**5'-AMP-activated protein kinase subunit beta-1 (PRKAB1) in Homo sapiens [Q9Y478] (entries 1 to 239 of 478)**

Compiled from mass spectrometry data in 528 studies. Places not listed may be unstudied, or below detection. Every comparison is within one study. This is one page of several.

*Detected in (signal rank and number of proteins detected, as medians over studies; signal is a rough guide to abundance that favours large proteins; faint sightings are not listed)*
cardiac fibroblasts — no. 1000 of 3900 (1 study)
SeAx cells — no. 1100 of 3500 (1 study)
cultured adipocytes — no. 1500 of 6000 (1 study)
HEK293T cells (Homo sapiens with Severe acute respiratory syndrome coronavirus 2) — no. 1600 of 5200 (1 study)
AsPC-1 cells — no. 1600 of 5300 (2 studies)
kidney tubulointerstitium — no. 1800 of 6800 (1 study)
RERF-LC-KJ cells — no. 1300 of 3300 (1 study)
Ishikawa cells — no. 1400 of 3900 (1 study)
colorectal cancer organoids — no. 1900 of 6200 (3 studies, 700 to 3000)
fibroblasts (Homo sapiens with human cytomegalovirus) — no. 2000 of 6600 (1 study)
bone marrow reticulocytes — no. 1000 of 1700 (1 study)
Caco-2 cells — no. 1900 of 6000 (2 studies, 340 to 3500)
colon goblet cells — no. 2000 of 6800 (1 study)
vertebra bone marrow — no. 1900 of 5400 (1 study)
prostate cancer organoids — no. 2200 of 7100 (1 study)
glioblastoma stem cells — no. 1500 of 3400 (1 study)
Ewing sarcoma cells — no. 2200 of 7300 (1 study)
HFFF-TERT fibroblasts (Homo sapiens with human cytomegalovirus) — no. 2000 of 5800 (1 study)
OVCAR-8 cells — no. 2200 of 6300 (2 studies, 1400 to 2900)
iPSC-derived microglia — no. 2200 of 6700 (2 studies, 2100 to 2300)
SGBS preadipocytes — no. 1400 of 2600 (1 study)
colon organoids — no. 2000 of 5400 (2 studies, 2000 to 2100)
PANC-1 cells — no. 2400 of 7200 (4 studies, 2000 to 2900)
ABC-1 cells — no. 1600 of 3300 (1 study)
Caki-2 cells — no. 1700 of 3300 (1 study)
HMy2.C1R cells — no. 2600 of 7700 (1 study)
neutrophils — no. 1900 of 4100 (2 studies, 1600 to 2200)
myocardium — no. 2300 of 6000 (1 study)
glioma stem cells — no. 2800 of 8500 (2 studies, 1900 to 3600)
Flp-In T-REx 293 cells — no. 2700 of 8300 (1 study)
KM12C cells — no. 2500 of 6800 (1 study)
peripheral blood mononuclear cells — no. 2400 of 6500 (2 studies, 2100 to 2800)
Panc 10.05 cells — no. 2200 of 5500 (1 study)
iPSC-derived retinal pigment epithelium — no. 2700 of 7600 (1 study)
OMM2.5 cells — no. 1800 of 3400 (1 study)
bladder cancer cell lines — no. 2200 of 4900 (1 study)
KM12SM cells — no. 2500 of 6700 (1 study)
MUTZ-3 cells — no. 2000 of 4200 (1 study)
glioblastoma primary cells — no. 1800 of 3200 (1 study)
low-grade serous ovarian carcinoma cell lines — no. 2300 of 5500 (1 study)
MRC-5 cells — no. 2500 of 5900 (1 study)
lentoid bodies — no. 3000 of 8700 (1 study)
NCI-H1568 cells — no. 2700 of 7200 (1 study)
left ventricle — no. 2600 of 6200 (3 studies, 1800 to 4700)
Huh7 xenograft tumor (Homo sapiens with Mus musculus) — no. 2200 of 4400 (1 study)
cancer-associated fibroblasts — no. 2700 of 6700 (2 studies, 1900 to 3500)
BJ fibroblasts — no. 1600 of 2500 (1 study)
colon mucosa — no. 1900 of 3300 (3 studies, 1700 to 2900)
RC-K8 cells — no. 2900 of 7800 (1 study)
CFPAC-1 cells — no. 1600 of 2300 (1 study)
MRC-5 cells (Homo sapiens with Simian adenovirus Y25 with Severe acute respiratory syndrome coronavirus 2) — no. 2600 of 5900 (1 study)
kidney — no. 2400 of 5200 (2 studies, 2000 to 2700)
KM12 cells — no. 2700 of 6700 (1 study)
iPSC-derived macrophages — no. 2400 of 5300 (3 studies, 2200 to 3300)
COR-L24 cells — no. 3100 of 8500 (1 study)
T-REx-293 cells — no. 2800 of 7100 (2 studies, 2700 to 3000)
Flp-In 293 cells — no. 3000 of 7700 (1 study)
renal proximal tubular epithelial cells — no. 2900 of 7500 (1 study)
renal proximal tubular epithelial cells (Homo sapiens with BK polyomavirus) — no. 2900 of 7500 (1 study)
pelvis bone marrow — no. 2500 of 5500 (1 study)
BxPC-3 cells — no. 2000 of 3400 (2 studies)
DLD-1 cells — no. 3300 of 9300 (2 studies, 2800 to 3800)
cortical organoids — no. 2700 of 6100 (1 study)
OCI-AML2 cells — no. 1800 of 2700 (1 study)
OVCAR-3 cells — no. 3200 of 8700 (2 studies, 2700 to 3700)
GAMG cells — no. 2900 of 7000 (2 studies, 2200 to 3500)
NCI-H660 cells — no. 3300 of 9500 (1 study)
K562 cells — no. 2900 of 6900 (16 studies, middle half 1900 to 3400)
synovial fibroblasts — no. 2700 of 6000 (1 study)
tear fluid — no. 1900 of 3100 (3 studies, 1800 to 1900)
lung — no. 3400 of 9800 (2 studies, 2800 to 4000)
iPSC-derived neurons — no. 3100 of 8100 (3 studies, 2400 to 4400)
femoral artery — no. 2100 of 3600 (1 study)
iPSC-derived neuronal cells — no. 3000 of 7600 (1 study)
kidney organoids — no. 2200 of 4200 (1 study)
SCaBER cells — no. 2500 of 5400 (1 study)
Jurkat cells — no. 2800 of 6400 (14 studies, middle half 1600 to 3100)
Caco-2 cells (Homo sapiens with Severe acute respiratory syndrome coronavirus 2) — no. 2500 of 5200 (1 study)
platelets — no. 2100 of 3800 (2 studies, 2000 to 2300)
1BR3-hTERT cells — no. 3000 of 7400 (1 study)
VCaP cells — no. 2800 of 6300 (2 studies, 2100 to 3400)
kidney cortex — no. 2800 of 6200 (1 study)
microglia — no. 3000 of 7200 (1 study)
urothelial cells (Homo sapiens with BK polyomavirus) — no. 3000 of 7500 (1 study)
urinary bladder — no. 2400 of 4600 (1 study)
iPSC-derived myoblasts — no. 2700 of 5700 (1 study)
adrenal gland — no. 2800 of 6300 (1 study)
transplanted colon organoids — no. 2400 of 4700 (1 study)
HPAF-II cells — no. 2200 of 3800 (2 studies, 1700 to 2700)
urothelial cells — no. 3100 of 7500 (1 study)
N/TERT keratinocytes — no. 2500 of 4700 (1 study)
hESC-derived organoids — no. 3100 of 7200 (1 study)
AC16 cells (Homo sapiens with Severe acute respiratory syndrome coronavirus 2) — no. 2400 of 4400 (1 study)
memory T cells — no. 2700 of 5500 (1 study)
K029A cells — no. 2900 of 6300 (1 study)
A549-ACE2 cells (Homo sapiens with Severe acute respiratory syndrome-related coronavirus) — no. 2800 of 5700 (1 study)
HEK293 Flp-In cells — no. 3400 of 8400 (1 study)
blastocyst — no. 2800 of 5800 (1 study)
T47D cells — no. 2800 of 5600 (1 study)
ERα-CALUX cells — no. 2500 of 4700 (1 study)
endothelial colony forming cells — no. 3400 of 8300 (1 study)
OV81.2 cells — no. 3100 of 7200 (1 study)
RKO cells — no. 2900 of 5900 (3 studies, 2900 to 4900)
skin fibroblasts — no. 2500 of 4500 (3 studies, 1800 to 3000)
enteroids — no. 3000 of 6300 (1 study)
SW620 cells — no. 3200 of 7300 (2 studies, 3100 to 3300)
SK-OV-3 cells — no. 2000 of 2900 (1 study)
A549-hACE2 cells (Homo sapiens with Severe acute respiratory syndrome coronavirus 2) — no. 3100 of 6700 (1 study)
LM2 cells — no. 3200 of 7400 (1 study)
HFFF-TERT fibroblasts (Homo sapiens with Human betaherpesvirus 5) — no. 3200 of 7000 (2 studies, 2700 to 3600)
blood outgrowth endothelial cells — no. 3500 of 8300 (1 study)
PC-3 cells — no. 3100 of 6600 (8 studies, middle half 2600 to 3600)
Calu-3 cells (Homo sapiens with Severe acute respiratory syndrome coronavirus 2) — no. 3300 of 7400 (3 studies, 770 to 4500)
A549-hACE2 cells — no. 3100 of 6700 (1 study)
temporal cortex — no. 2800 of 5300 (1 study)
HEK293T cells — no. 3200 of 7000 (22 studies, middle half 2500 to 3800)
germinal vesicle oocytes — no. 3000 of 6000 (1 study)
metastatic pancreatic ductal adenocarcinoma tumor — no. 3200 of 7000 (1 study)
A549 cells (Homo sapiens with Severe acute respiratory syndrome coronavirus 2) — no. 2600 of 4500 (3 studies, 2400 to 3200)
ovarian tumor — no. 3300 of 7300 (3 studies, 2700 to 5100)
UT-7 cells — no. 3000 of 5900 (1 study)
pancreas — no. 3100 of 6300 (2 studies, 1800 to 4400)
RCC4 cells — no. 3100 of 6300 (1 study)
placenta barrier model — no. 3300 of 7000 (1 study)
AC16 cells — no. 3100 of 6500 (2 studies, 2900 to 3400)
lymphoma cell lines — no. 3700 of 9100 (1 study)
skin-derived mast cells — no. 2500 of 4100 (1 study)
DKFZ-BT66 cells — no. 3000 of 5700 (1 study)
A549-ACE2 cells (Homo sapiens with Severe acute respiratory syndrome coronavirus 2) — no. 2900 of 5400 (2 studies, 2500 to 3300)
RPE-1 cells — no. 2600 of 4600 (1 study)
IGROV1 cells — no. 2800 of 5200 (1 study)
SW480 cells — no. 3600 of 8200 (4 studies, 2600 to 4900)
pancreatic cancer cell lines — no. 2300 of 3500 (1 study)
KM12L4a cells — no. 3000 of 5600 (1 study)
pluripotent stem cell-derived neurons — no. 2500 of 4100 (1 study)
cultured breast cell line — no. 3300 of 6900 (1 study)
sperm — no. 3300 of 6800 (2 studies, 2100 to 4400)
A549 cells (Homo sapiens with Influenza A virus) — no. 3000 of 5600 (3 studies, 3000 to 4200)
GP2d cells — no. 3100 of 6200 (1 study)
A549 cells (Homo sapiens with Influenza B virus) — no. 2900 of 5300 (1 study)
A549 cells — no. 3400 of 7100 (18 studies, middle half 3000 to 4200)
stem cell-derived islets — no. 2700 of 4700 (1 study)
AMO-1 cells — no. 2900 of 5300 (1 study)
cardiac endothelial cells — no. 3700 of 8400 (1 study)
subcutaneous adipose tissue — no. 2800 of 4800 (2 studies, 2100 to 3500)
intestinal epithelial cell monolayers — no. 3000 of 5500 (1 study)
SKOV3-IP1 cells — no. 3200 of 6300 (1 study)
NCI-H2030 cells — no. 3000 of 5600 (2 studies, 2400 to 3700)
Capan-2 cells — no. 2800 of 4900 (1 study)
A549-ACE2 cells — no. 3000 of 5400 (2 studies, 2600 to 3300)
bone marrow mesenchymal stromal cells — no. 3100 of 5800 (1 study)
LS1034 cells — no. 3600 of 7900 (1 study)
glioblastoma cells — no. 3800 of 8700 (2 studies, 2800 to 4700)
stem cell-derived cardiomyocyte aggregates — no. 2600 of 4000 (1 study)
colorectal tumor — no. 3200 of 6100 (3 studies, 2000 to 3300)
dermal microvascular endothelial cells — no. 3300 of 6700 (2 studies, 3100 to 3600)
HaCaT cells — no. 3900 of 9000 (2 studies, 3400 to 4400)
primary hepatocytes — no. 3000 of 5400 (2 studies, 2900 to 3200)
LX-2 cells — no. 3500 of 7300 (2 studies, 2400 to 4600)
SNU-C5 cells (Homo sapiens with Escherichia coli) — no. 3900 of 9100 (1 study)
diffuse intrinsic pontine glioma cells — no. 2600 of 4100 (1 study)
U2OS cells — no. 3600 of 7400 (9 studies, middle half 2800 to 4400)
pancreatic stellate cells — no. 2700 of 4200 (1 study)
2-cell embryo — no. 3200 of 6100 (1 study)
HMC3 cells — no. 3700 of 8100 (2 studies, 3200 to 4300)
lung endothelial cells — no. 3800 of 8500 (1 study)
cancer cell lines — no. 3500 of 6900 (2 studies, 1900 to 5000)
liver — no. 3000 of 5300 (7 studies, 1900 to 4500)
MDA-MB-415 cells — no. 2700 of 4000 (1 study)
H1299 cells — no. 3600 of 7500 (2 studies, 2800 to 4500)
HCCLM3 cells — no. 3200 of 5800 (1 study)
HUVEC — no. 3900 of 8500 (3 studies, 2800 to 5000)
OV231 cells — no. 3600 of 7200 (1 study)
MDA-MB-231 cells — no. 3200 of 5700 (13 studies, middle half 2900 to 3700)
umbilical vein endothelial cells — no. 3200 of 5900 (3 studies, 3000 to 3700)
THP-1 macrophages — no. 3100 of 5500 (4 studies, 2600 to 3700)
tonsil — no. 3000 of 5000 (1 study)
blood neutrophils — no. 2800 of 4300 (4 studies, 2500 to 3300)
trophoblast stem cells — no. 3100 of 5200 (2 studies, 3000 to 3100)
intestinal organoid monolayers (Homo sapiens with microbial community) — no. 3400 of 6300 (1 study)
leukemic stem/progenitor cells — no. 3800 of 7800 (1 study)
liver endothelial cells — no. 3900 of 8400 (1 study)
MDA-MB-231-LM2 cells — no. 3200 of 5600 (1 study)
SNU-C5 cells — no. 3800 of 8000 (1 study)
iPSC-derived cardiomyocytes — no. 3400 of 6400 (4 studies, 2100 to 5400)
H460 cells — no. 3500 of 6500 (1 study)
pelvis — no. 3200 of 5400 (1 study)
TIG-3 cells — no. 3500 of 6700 (1 study)
mobilized peripheral blood CD34+ cells — no. 3900 of 8300 (1 study)
HPAC cells — no. 3400 of 6100 (1 study)
skull bone marrow — no. 2800 of 4300 (1 study)
THP-1 macrophages (Homo sapiens with Vaccinia virus) — no. 3700 of 7200 (1 study)
bile duct — no. 2900 of 4600 (1 study)
HEK293 cells — no. 3600 of 7000 (25 studies, middle half 2500 to 4200)
pancreatic tumor — no. 3900 of 8200 (2 studies, 3700 to 4200)
T-ALL cells — no. 3800 of 7500 (1 study)
bronchial epithelial cells — no. 2900 of 4600 (2 studies, 2200 to 3700)
A375 cells — no. 3500 of 6500 (8 studies, middle half 2800 to 4600)
soleus muscle — no. 3300 of 5800 (1 study)
cervical squamous cell carcinoma cells — no. 3500 of 6300 (1 study)
iPSC-derived astrocytes (Homo sapiens with JC polyomavirus) — no. 3800 of 7600 (1 study)
colon — no. 2900 of 4400 (3 studies, 1700 to 3600)
SUM159PT cells — no. 3500 of 6400 (2 studies, 3300 to 3800)
DKFZ-BT40 cells — no. 3300 of 5600 (1 study)
patient-derived tumoroids — no. 3600 of 6600 (1 study)
mammary epithelial and breast cancer cell lines — no. 2900 of 4300 (1 study)
LM3 cells — no. 3200 of 5300 (1 study)
ovarian clear cell carcinoma cells — no. 3500 of 6100 (1 study)
bronchoalveolar lavage fluid — no. 3000 of 4600 (1 study)
A375R cells — no. 3400 of 5600 (1 study)
HFFF-TERT fibroblasts — no. 3700 of 6900 (2 studies, 3300 to 4100)
articular chondrocytes — no. 3800 of 7200 (1 study)
breast — no. 3800 of 7300 (1 study)
gastric cancer cell lines — no. 3900 of 7500 (1 study)
MFM223 and MDA-MB-231 cells — no. 3700 of 6900 (1 study)
foreskin fibroblasts — no. 3100 of 4800 (1 study)
prostate cancer cells — no. 3400 of 5800 (2 studies, 1300 to 5500)
dental pulp stem cells — no. 3000 of 4400 (1 study)
UM-UC-3 cells — no. 3200 of 5200 (1 study)
Ramos cells — no. 3700 of 6600 (1 study)
HFFF-TERT fibroblasts (Homo sapiens with Vaccinia virus) — no. 3800 of 6900 (2 studies, 3500 to 4100)
tumor pericytes — no. 3400 of 5600 (1 study)
LS174T cells — no. 3500 of 6000 (1 study)
neural stem cells — no. 4200 of 8400 (2 studies, 3600 to 4700)
neural progenitor cells — no. 3700 of 6700 (2 studies, 3400 to 4000)
Huh7 cells — no. 4100 of 8200 (5 studies, 3700 to 6400)
HFFF2 cells — no. 3700 of 6700 (1 study)
NB4 cells — no. 3200 of 4900 (2 studies, 2500 to 3900)
organotypic epidermis — no. 3800 of 6700 (1 study)
iPSC-derived midbrain dopaminergic neurons — no. 3800 of 6800 (2 studies, 3200 to 4300)
MCF-7 cells — no. 4100 of 7800 (9 studies, middle half 3700 to 4500)
MV4-11 cells — no. 4000 of 7700 (2 studies, 4000 to 4100)
LS180 cells — no. 4800 of 11000 (1 study)
SD-1 cells — no. 3500 of 5700 (1 study)
EBC-1 cells — no. 3900 of 7100 (1 study)
cardiac organoids — no. 3800 of 6600 (1 study)
Kasumi-1 cells — no. 3300 of 5200 (2 studies, 2700 to 4000)
SH-SY5Y cells — no. 4100 of 8000 (8 studies, middle half 3900 to 4400)
iPSC-derived cardiac cells — no. 3800 of 6800 (1 study)